# PRR36 – Proline rich 36, Macaca mulatta

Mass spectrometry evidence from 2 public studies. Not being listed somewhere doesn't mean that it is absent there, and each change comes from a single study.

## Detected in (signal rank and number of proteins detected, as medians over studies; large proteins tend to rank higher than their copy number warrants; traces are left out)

  frontal pole  #1900 of 6000 (1 study)
  hippocampus  #2000 of 5800 (1 study)
  supramarginal gyrus  #2100 of 6200 (1 study)
  superior temporal gyrus  #2300 of 6000 (1 study)
  hypothalamus  #2500 of 6100 (1 study)
  pituitary gland  #4300 of 7200 (1 study)

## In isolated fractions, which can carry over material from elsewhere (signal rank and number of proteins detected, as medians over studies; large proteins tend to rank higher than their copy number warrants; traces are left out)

  prefrontal cortex, heat-stable fraction  #230 of 1200 (1 study)